# PTS system, trehalose-specific IIBC component (treP) in Staphylococcus aureus

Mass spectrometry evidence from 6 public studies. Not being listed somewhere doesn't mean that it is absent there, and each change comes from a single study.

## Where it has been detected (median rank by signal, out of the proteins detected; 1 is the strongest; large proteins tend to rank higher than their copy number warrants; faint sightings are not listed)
- cultured cells [#740 of 1500 (5 studies, 460 to 1300)]

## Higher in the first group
- 6 h vs 3 h of growth [cells of Staphylococcus aureus USA300 LAC grown in TSB]: 3.6× (n=4)
- 16 h vs 3 h of growth [cells of Staphylococcus aureus USA300 LAC grown in TSB]: 2.3× (n=4)

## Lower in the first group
- crizotinib (0.5x MIC, 1 h) vs untreated [S. aureus Newman cultured in TSB]: 1.5× (n=3)
- crizotinib (0.5x MIC, 2 h) vs untreated [S. aureus Newman cultured in TSB]: 2.6× (n=3)
- cefazolin (16 µg/mL) vs untreated [Staphylococcus aureus USA300 JE2 cultures in BHI broth]: 2.6× (n=3)